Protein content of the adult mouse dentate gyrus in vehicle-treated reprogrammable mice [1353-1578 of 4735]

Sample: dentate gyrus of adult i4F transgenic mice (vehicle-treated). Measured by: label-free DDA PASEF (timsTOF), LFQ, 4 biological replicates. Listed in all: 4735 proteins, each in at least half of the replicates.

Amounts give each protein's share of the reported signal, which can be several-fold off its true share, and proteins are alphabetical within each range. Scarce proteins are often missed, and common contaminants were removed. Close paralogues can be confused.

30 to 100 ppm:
- Abcb7
- Abhd11
- Acot9/Acot10
- Adrm1
- Ahnak
- Ahsg
- Aimp1
- Ajm1
- Akt1s1
- Aldh1b1
- Aldh4a1
- App
- Aqp4
- Arpc5l
- Arvcf
- Atad3a
- Atcay
- Atp2c1
- Bax
- Bcas3
- Bcat1
- Bmpr2
- C2cd2l
- Cacng8
- Camk4
- Cars1
- Cd34
- Cd47
- Cdh8
- Cenpv
- Chadl
- Ckap4
- Clip1
- Clpb
- Cmtm5
- Cp
- Cpsf6
- Csdc2
- Csnk2b
- Cst3
- Ctnna1
- Cttn
- Cul3
- Cyrib
- Dapk1
- Dctn6
- Ddx17
- Dgkd
- Dhodh
- Dhrs7b
- Dhx15
- Diras1
- Dock4
- Dpp3
- Dynll2/Dynll1
- Efhd2
- Eif2s3x
- Eif3e
- Eif3i
- Eipr1
- Elp2
- Emd
- Endod1
- Ep400
- Ephb2
- Ephx2
- Eps15l1
- Ermp1
- Exoc1
- Ezr
- Fam169a
- Fau
- Fbl
- Fbll1
- Fmr1
- Foxk1
- Fxr2
- Gad1
- Gdpd1
- Glod4
- Gng7
- Got1
- Gpd1l
- Gpr37l1
- Gps1
- Grm3
- Gtpbp1
- Gyg1
- Hacd3
- Hapln4
- Hecw2
- Hibadh
- Hibch
- Hip1r
- Hmgcs1
- Hnmt
- Hnrnpul1
- Hnrnpul2
- Idh2
- Ipo7
- Itch
- Itm2c
- Kcnj10
- Kcnj6
- Kctd4
- Kiaa0513
- Lamtor5
- Lcmt1
- Lman1
- Lmnb2
- Lsm12
- Macf1
- Magi2
- Mapre2
- Mark1
- Mat2b
- Mcrip1
- Mlf2
- Mpp3
- Mrpl10
- Mrps21
- Mrtfb
- Mtx3
- Nap1l1
- Ncam2
- Ndufa6
- Nfs1
- Nhsl2
- Nras
- Ntrk2
- Nudt3
- Oxsm
- Padi2
- Parp1
- Pcdh1
- Pcyox1
- Pdia4
- Pdpk1
- Pea15
- Pgbd5
- Pgm2l1
- Pgrmc2
- Phpt1
- Pitpna
- Pitrm1
- Plin3
- Plppr2
- Pmpca
- Pmpcb
- Por
- Ppfia2
- Ppp2r2d
- Prep
- Prodh
- Prxl2a
- Psmd1
- Pycr3
- Rab31
- Rab35
- Rab3gap1
- Rab4b
- Rapgef4
- Rasa3
- Rdh14
- Reep5
- Reps2
- Rgs20
- Rgs7bp
- Rnpep
- Rpl5
- Rplp2
- Rpn2
- Rpp14
- Rtn4ip1
- Scai
- Sec23a
- Sec24c
- Sh3gl3
- Sh3kbp1
- Shisa7
- Skic8
- Slc25a51
- Slc44a1
- Slc4a7
- Smap1
- Smap2
- Smarcc2
- Snx12
- Sorbs1
- Sri
- Srp14
- Ssb
- St13
- Strip1
- Suclg2
- Taf9
- Tars3
- Tfrc
- Thnsl1
- Timm10
- Timm44
- Tln1
- Tmx1
- Tomm34
- Trappc2l
- Trim3
- Trio
- Tsfm
- Ttc7b
- Tusc2
- Ubap2l
- Ube3a
- Ufm1
- Uggt1
- Unc13a
- Upf1
- Uso1
- Usp7
- Usp9x
- Vcam1
- Vps33b
- Vps51
- Wdr47
- Xpo7
- Yars1
- Ykt6